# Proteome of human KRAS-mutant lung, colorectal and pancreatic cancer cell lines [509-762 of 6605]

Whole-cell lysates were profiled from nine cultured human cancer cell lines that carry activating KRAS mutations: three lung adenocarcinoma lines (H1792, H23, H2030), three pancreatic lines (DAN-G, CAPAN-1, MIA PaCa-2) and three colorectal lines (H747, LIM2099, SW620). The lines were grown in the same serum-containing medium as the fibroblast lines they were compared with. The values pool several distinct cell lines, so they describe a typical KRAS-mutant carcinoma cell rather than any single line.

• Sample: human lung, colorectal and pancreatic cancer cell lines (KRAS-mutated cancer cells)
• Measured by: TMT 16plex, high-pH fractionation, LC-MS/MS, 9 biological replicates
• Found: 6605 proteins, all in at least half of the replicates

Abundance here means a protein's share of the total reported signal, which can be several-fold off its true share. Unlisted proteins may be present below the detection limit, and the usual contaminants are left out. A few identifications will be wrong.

| gene | protein name | amount (%) |
| --- | --- | --- |
| RTN4 | Reticulon-4 | 0.043 |
| CYFIP1 | Cytoplasmic FMR1-interacting protein 1 | 0.043 |
| POGLUT3 | Protein O-glucosyltransferase 3 | 0.043 |
| PPFIBP1 | Liprin-beta-1 | 0.043 |
| CDK1 | Cyclin-dependent kinase 1 | 0.043 |
| SRRM2 | Serine/arginine repetitive matrix protein 2 | 0.043 |
| DNAJC9 | DnaJ homolog subfamily C member 9 | 0.043 |
| PSMA3 | Proteasome subunit alpha type-3 | 0.043 |
| EIF3H | Eukaryotic translation initiation factor 3 subunit H | 0.043 |
| EIF2S1 | Eukaryotic translation initiation factor 2 subunit 1 | 0.043 |
| CORO1C | Coronin-1C | 0.043 |
| DHX30 | ATP-dependent RNA helicase DHX30 | 0.043 |
| PABPC1 | Polyadenylate-binding protein 1 | 0.043 |
| APEX1 | DNA repair nuclease/redox regulator APEX1 | 0.043 |
| RPS12 | Small ribosomal subunit protein eS12 | 0.043 |
| CAPN1 | Calpain-1 catalytic subunit | 0.043 |
| PRMT5 | Protein arginine N-methyltransferase 5 | 0.043 |
| EIF3E | Eukaryotic translation initiation factor 3 subunit E | 0.043 |
| RNF213 | E3 ubiquitin-protein ligase RNF213 | 0.042 |
| MANF | Mesencephalic astrocyte-derived neurotrophic factor | 0.042 |
| HP1BP3 | Heterochromatin protein 1-binding protein 3 | 0.042 |
| KPNA2 | Importin subunit alpha-1 | 0.042 |
| EIF2AK2 | Interferon-induced, double-stranded RNA-activated protein kinase | 0.042 |
| DNAJC7 | DnaJ homolog subfamily C member 7 | 0.042 |
| MACROH2A1 | Core histone macro-H2A.1 | 0.042 |
| SEPTIN2 | Septin-2 | 0.042 |
| PCBP1 | Poly(rC)-binding protein 1 | 0.042 |
| PNN | Pinin | 0.042 |
| AP3D1 | AP-3 complex subunit delta-1 | 0.042 |
| HARS1 | Histidine--tRNA ligase, cytoplasmic | 0.042 |
| XRN2 | 5'-3' exoribonuclease 2 | 0.042 |
| RPS9 | Small ribosomal subunit protein uS4 | 0.042 |
| GLS | Glutaminase kidney isoform, mitochondrial | 0.042 |
| NIBAN2 | Protein Niban 2 | 0.042 |
| CTPS1 | CTP synthase 1 | 0.042 |
| TRIP12 | E3 ubiquitin-protein ligase TRIP12 | 0.042 |
| SEPTIN7 | Septin-7 | 0.042 |
| CAPZB | F-actin-capping protein subunit beta | 0.042 |
| GBF1 | Golgi-specific brefeldin A-resistance guanine nucleotide exchange factor 1 | 0.042 |
| USP9X | Ubiquitin carboxyl-terminal hydrolase 9X | 0.042 |
| NPLOC4 | Nuclear protein localization protein 4 homolog | 0.042 |
| SAE1 | SUMO-activating enzyme subunit 1 | 0.042 |
| PSMA5 | Proteasome subunit alpha type-5 | 0.042 |
| EIF5A | Eukaryotic translation initiation factor 5A-1 | 0.042 |
| SNRNP70 | U1 small nuclear ribonucleoprotein 70 kDa | 0.042 |
| DLAT | Dihydrolipoyllysine-residue acetyltransferase component of pyruvate dehydrogenase complex, mitochondrial | 0.041 |
| LIG3 | DNA ligase 3 | 0.041 |
| NARS1 | Asparagine--tRNA ligase, cytoplasmic | 0.041 |
| CDC5L | Cell division cycle 5-like protein | 0.041 |
| TTLL12 | Tubulin--tyrosine ligase-like protein 12 | 0.041 |
| ME1 | NADP-dependent malic enzyme | 0.041 |
| MYO1B | Unconventional myosin-Ib | 0.041 |
| COTL1 | Coactosin-like protein | 0.041 |
| MYO1C | Unconventional myosin-Ic | 0.041 |
| CUL3 | Cullin-3 | 0.041 |
| STAT1 | Signal transducer and activator of transcription 1-alpha/beta | 0.041 |
| SLC25A3 | Solute carrier family 25 member 3 | 0.041 |
| PPID | Peptidyl-prolyl cis-trans isomerase D | 0.041 |
| S100A6 | Protein S100-A6 | 0.041 |
| LRBA | Lipopolysaccharide-responsive and beige-like anchor protein | 0.041 |
| RCC1 | Regulator of chromosome condensation | 0.041 |
| CLIP1 | CAP-Gly domain-containing linker protein 1 | 0.041 |
| SEC31A | Protein transport protein Sec31A | 0.041 |
| CUL4B | Cullin-4B | 0.041 |
| PSMD12 | 26S proteasome non-ATPase regulatory subunit 12 | 0.041 |
| TPD52 | Tumor protein D52 | 0.041 |
| LCP1 | Plastin-2 | 0.041 |
| ETF1 | Eukaryotic peptide chain release factor subunit 1 | 0.041 |
| HSD17B10 | 3-hydroxyacyl-CoA dehydrogenase type-2 | 0.04 |
| BZW2 | eIF5-mimic protein 1 | 0.04 |
| BCCIP | BRCA2 and CDKN1A-interacting protein | 0.04 |
| CBX5 | Chromobox protein homolog 5 | 0.04 |
| USO1 | General vesicular transport factor p115 | 0.04 |
| HNRNPA3 | Heterogeneous nuclear ribonucleoprotein A3 | 0.04 |
| PREP | Prolyl endopeptidase | 0.04 |
| NUP155 | Nuclear pore complex protein Nup155 | 0.04 |
| CORO1B | Coronin-1B | 0.04 |
| CKAP4 | Cytoskeleton-associated protein 4 | 0.04 |
| GOLGA4 | Golgin subfamily A member 4 | 0.04 |
| RPL8 | Large ribosomal subunit protein uL2 | 0.04 |
| PGM1 | Phosphoglucomutase-1 | 0.04 |
| AP1G1 | AP-1 complex subunit gamma-1 | 0.04 |
| DLST | Dihydrolipoyllysine-residue succinyltransferase component of 2-oxoglutarate dehydrogenase complex, mitochondrial | 0.04 |
| SUB1 | Activated RNA polymerase II transcriptional coactivator p15 | 0.039 |
| POR | NADPH--cytochrome P450 reductase | 0.039 |
| GFPT1 | Glutamine--fructose-6-phosphate aminotransferase [isomerizing] 1 | 0.039 |
| DNAJB1 | DnaJ homolog subfamily B member 1 | 0.039 |
| COLGALT1 | Procollagen galactosyltransferase 1 | 0.039 |
| RCC2 | Protein RCC2 | 0.039 |
| PSMA7 | Proteasome subunit alpha type-7 | 0.039 |
| QARS1 | Glutamine--tRNA ligase | 0.039 |
| SDHA | Succinate dehydrogenase [ubiquinone] flavoprotein subunit, mitochondrial | 0.039 |
| DIS3 | Exosome complex exonuclease RRP44 | 0.039 |
| ACTR2 | Actin-related protein 2 | 0.039 |
| PTPN1 | Tyrosine-protein phosphatase non-receptor type 1 | 0.039 |
| MTHFD1L | Monofunctional C1-tetrahydrofolate synthase, mitochondrial | 0.039 |
| RDX | Radixin | 0.039 |
| RBM12 | RNA-binding protein 12 | 0.039 |
| AACS | Acetoacetyl-CoA synthetase | 0.039 |
| RPL28 | Large ribosomal subunit protein eL28 | 0.039 |
| TRIM25 | E3 ubiquitin/ISG15 ligase TRIM25 | 0.038 |
| ATL3 | Atlastin-3 | 0.038 |
| CRYZ | Quinone oxidoreductase | 0.038 |
| CBX3 | Chromobox protein homolog 3 | 0.038 |
| WDHD1 | WD repeat and HMG-box DNA-binding protein 1 | 0.038 |
| LMO7 | LIM domain only protein 7 | 0.038 |
| HNRNPD | Heterogeneous nuclear ribonucleoprotein D0 | 0.038 |
| ITGAV | Integrin alpha-V | 0.038 |
| CNN2 | Calponin-2 | 0.038 |
| PDS5A | Sister chromatid cohesion protein PDS5 homolog A | 0.038 |
| OGDH | 2-oxoglutarate dehydrogenase complex component E1 | 0.038 |
| GNL3 | Guanine nucleotide-binding protein-like 3 | 0.038 |
| HNRNPH3 | Heterogeneous nuclear ribonucleoprotein H3 | 0.038 |
| CCAR2 | Cell cycle and apoptosis regulator protein 2 | 0.038 |
| RECQL | ATP-dependent DNA helicase Q1 | 0.038 |
| GSS | Glutathione synthetase | 0.038 |
| SORD | Sorbitol dehydrogenase | 0.038 |
| POLD1 | DNA polymerase delta catalytic subunit | 0.038 |
| RANBP1 | Ran-specific GTPase-activating protein | 0.038 |
| WARS1 | Tryptophan--tRNA ligase, cytoplasmic | 0.038 |
| RPAP3 | RNA polymerase II-associated protein 3 | 0.037 |
| FEN1 | Flap endonuclease 1 | 0.037 |
| PRPF19 | Pre-mRNA-processing factor 19 | 0.037 |
| CSK | Tyrosine-protein kinase CSK | 0.037 |
| RPS18 | Small ribosomal subunit protein uS13 | 0.037 |
| PUS7 | Pseudouridylate synthase 7 homolog | 0.037 |
| PSAT1 | Phosphoserine aminotransferase | 0.037 |
| GOT1 | Aspartate aminotransferase, cytoplasmic | 0.037 |
| SMARCA5 | SWI/SNF-related matrix-associated actin-dependent regulator of chromatin subfamily A member 5 | 0.037 |
| API5 | Apoptosis inhibitor 5 | 0.037 |
| RPS23 | Small ribosomal subunit protein uS12 | 0.037 |
| TCERG1 | Transcription elongation regulator 1 | 0.037 |
| ERP29 | Endoplasmic reticulum resident protein 29 | 0.037 |
| GSPT1 | Eukaryotic peptide chain release factor GTP-binding subunit ERF3A | 0.037 |
| SPAG9 | C-Jun-amino-terminal kinase-interacting protein 4 | 0.037 |
| GTPBP4 | GTP-binding protein 4 | 0.037 |
| AQR | RNA helicase aquarius | 0.037 |
| CEBPZ | CCAAT/enhancer-binding protein zeta | 0.037 |
| UTP4 | U3 small nucleolar RNA-associated protein 4 homolog | 0.037 |
| TIMM44 | Mitochondrial import inner membrane translocase subunit TIM44 | 0.037 |
| MYO18A | Unconventional myosin-XVIIIa | 0.037 |
| NRDC | Nardilysin | 0.037 |
| CALU | Calumenin | 0.037 |
| EIF3G | Eukaryotic translation initiation factor 3 subunit G | 0.037 |
| EIF3F | Eukaryotic translation initiation factor 3 subunit F | 0.036 |
| UQCRC1 | Cytochrome b-c1 complex subunit 1, mitochondrial | 0.036 |
| FTSJ3 | pre-rRNA 2'-O-ribose RNA methyltransferase FTSJ3 | 0.036 |
| RBM14 | RNA-binding protein 14 | 0.036 |
| U2AF2 | Splicing factor U2AF 65 kDa subunit | 0.036 |
| UQCRC2 | Cytochrome b-c1 complex subunit 2, mitochondrial | 0.036 |
| SCP2 | Sterol carrier protein 2 | 0.036 |
| DEK | Protein DEK | 0.036 |
| SLC25A13 | Electrogenic aspartate/glutamate antiporter SLC25A13, mitochondrial | 0.036 |
| ADH5 | Alcohol dehydrogenase class-3 | 0.036 |
| RPS11 | Small ribosomal subunit protein uS17 | 0.036 |
| PPIH | Peptidyl-prolyl cis-trans isomerase H | 0.036 |
| UFL1 | E3 UFM1-protein ligase 1 | 0.036 |
| SART1 | U4/U6.U5 tri-snRNP-associated protein 1 | 0.036 |
| PPL | Periplakin | 0.036 |
| EDC4 | Enhancer of mRNA-decapping protein 4 | 0.036 |
| ACTL6A | Actin-like protein 6A | 0.036 |
| HSPA4L | Heat shock 70 kDa protein 4L | 0.036 |
| DNAJA1 | DnaJ homolog subfamily A member 1 | 0.036 |
| COPS2 | COP9 signalosome complex subunit 2 | 0.036 |
| H2BC5 | Histone H2B type 1-D | 0.036 |
| FXR1 | RNA-binding protein FXR1 | 0.036 |
| NUCB2 | Nucleobindin-2 | 0.036 |
| NAXE | NAD(P)H-hydrate epimerase | 0.036 |
| RABEP1 | Rab GTPase-binding effector protein 1 | 0.036 |
| GRSF1 | G-rich sequence factor 1 | 0.036 |
| MYO6 | Unconventional myosin-VI | 0.035 |
| EIF3D | Eukaryotic translation initiation factor 3 subunit D | 0.035 |
| SUPT6H | Transcription elongation factor SPT6 | 0.035 |
| NANS | N-acetylneuraminate-9-phosphate synthase | 0.035 |
| AIMP1 | Aminoacyl tRNA synthase complex-interacting multifunctional protein 1 | 0.035 |
| HPRT1 | Hypoxanthine-guanine phosphoribosyltransferase | 0.035 |
| PLIN3 | Perilipin-3 | 0.035 |
| TRMT10C | tRNA methyltransferase 10 homolog C | 0.035 |
| HNRNPH2 | Heterogeneous nuclear ribonucleoprotein H2 | 0.035 |
| EIF2S3 | Eukaryotic translation initiation factor 2 subunit 3 | 0.035 |
| ESYT2 | Extended synaptotagmin-2 | 0.035 |
| HADH | Hydroxyacyl-coenzyme A dehydrogenase, mitochondrial | 0.035 |
| HMOX2 | Heme oxygenase 2 | 0.035 |
| RPS25 | Small ribosomal subunit protein eS25 | 0.035 |
| TXNDC5 | Thioredoxin domain-containing protein 5 | 0.035 |
| LRRC47 | Leucine-rich repeat-containing protein 47 | 0.035 |
| OGT | UDP-N-acetylglucosamine--peptide N-acetylglucosaminyltransferase 110 kDa subunit | 0.035 |
| GRB2 | Growth factor receptor-bound protein 2 | 0.035 |
| TMED10 | Transmembrane emp24 domain-containing protein 10 | 0.035 |
| ADK | Adenosine kinase | 0.035 |
| PSMD5 | 26S proteasome non-ATPase regulatory subunit 5 | 0.035 |
| ATP6V1B2 | V-type proton ATPase subunit B, brain isoform | 0.035 |
| LGALS3 | Galectin-3 | 0.035 |
| PDLIM5 | PDZ and LIM domain protein 5 | 0.035 |
| SNRPG | Small nuclear ribonucleoprotein G | 0.035 |
| UMPS | Uridine 5'-monophosphate synthase | 0.035 |
| HINT1 | Adenosine 5'-monophosphoramidase HINT1 | 0.035 |
| CDC37 | Hsp90 co-chaperone Cdc37 | 0.035 |
| NCBP1 | Nuclear cap-binding protein subunit 1 | 0.035 |
| ITGA2 | Integrin alpha-2 | 0.034 |
| DAP3 | Small ribosomal subunit protein mS29 | 0.034 |
| MYL6 | Myosin light polypeptide 6 | 0.034 |
| SLC25A24 | Mitochondrial adenyl nucleotide antiporter SLC25A24 | 0.034 |
| PACSIN2 | Protein kinase C and casein kinase substrate in neurons protein 2 | 0.034 |
| NLN | Neurolysin, mitochondrial | 0.034 |
| AGPS | Alkyldihydroxyacetonephosphate synthase, peroxisomal | 0.034 |
| PSMA2 | Proteasome subunit alpha type-2 | 0.034 |
| RPL24 | Large ribosomal subunit protein eL24 | 0.034 |
| EGFR | Epidermal growth factor receptor | 0.034 |
| RCN1 | Reticulocalbin-1 | 0.034 |
| PSMB2 | Proteasome subunit beta type-2 | 0.034 |
| FUBP1 | Far upstream element-binding protein 1 | 0.034 |
| RPS6 | Small ribosomal subunit protein eS6 | 0.034 |
| YLPM1 | YLP motif-containing protein 1 | 0.034 |
| VAPA | Vesicle-associated membrane protein-associated protein A | 0.034 |
| TPT1 | Translationally-controlled tumor protein | 0.034 |
| RBM26 | RNA-binding protein 26 | 0.034 |
| RPL34 | Large ribosomal subunit protein eL34 | 0.034 |
| TOMM34 | Mitochondrial import receptor subunit TOM34 | 0.034 |
| RO60 | RNA-binding protein RO60 | 0.034 |
| THOC2 | THO complex subunit 2 | 0.034 |
| YME1L1 | ATP-dependent zinc metalloprotease YME1L1 | 0.034 |
| PLS1 | Plastin-1 | 0.034 |
| ACADM | Medium-chain specific acyl-CoA dehydrogenase, mitochondrial | 0.034 |
| EBNA1BP2 | Probable rRNA-processing protein EBP2 | 0.034 |
| DNAJC8 | DnaJ homolog subfamily C member 8 | 0.034 |
| NDUFS1 | NADH-ubiquinone oxidoreductase 75 kDa subunit, mitochondrial | 0.034 |
| BLVRA | Biliverdin reductase A | 0.034 |
| MTDH | Protein LYRIC | 0.034 |
| SRP72 | Signal recognition particle subunit SRP72 | 0.034 |
| RPL12 | Large ribosomal subunit protein uL11 | 0.034 |
| STAU1 | Double-stranded RNA-binding protein Staufen homolog 1 | 0.034 |
| TJP2 | Tight junction protein 2 | 0.034 |
| PDHB | Pyruvate dehydrogenase E1 component subunit beta, mitochondrial | 0.034 |
| PC | Pyruvate carboxylase, mitochondrial | 0.034 |
| DUT | Deoxyuridine 5'-triphosphate nucleotidohydrolase, mitochondrial | 0.033 |
| APP | Amyloid-beta precursor protein | 0.033 |
| DDX24 | ATP-dependent RNA helicase DDX24 | 0.033 |
| IDH2 | Isocitrate dehydrogenase [NADP], mitochondrial | 0.033 |
| CSNK2A1 | Casein kinase II subunit alpha | 0.033 |
| RPN2 | Dolichyl-diphosphooligosaccharide--protein glycosyltransferase subunit 2 | 0.033 |
| SARS1 | Serine--tRNA ligase, cytoplasmic | 0.033 |
| PFKL | ATP-dependent 6-phosphofructokinase, liver type | 0.033 |
| PFDN6 | Prefoldin subunit 6 | 0.033 |
| FAF1 | FAS-associated factor 1 | 0.033 |
| HNRNPAB | Heterogeneous nuclear ribonucleoprotein A/B | 0.033 |
| GDI1 | Rab GDP dissociation inhibitor alpha | 0.033 |
| DDX6 | Probable ATP-dependent RNA helicase DDX6 | 0.033 |
| EIF4B | Eukaryotic translation initiation factor 4B | 0.033 |
| FARSA | Phenylalanine--tRNA ligase alpha subunit | 0.033 |
| POLR2B | DNA-directed RNA polymerase II subunit RPB2 | 0.033 |
| BTF3 | Transcription factor BTF3 | 0.033 |
| RPL11 | Large ribosomal subunit protein uL5 | 0.033 |
| OSBP | Oxysterol-binding protein 1 | 0.033 |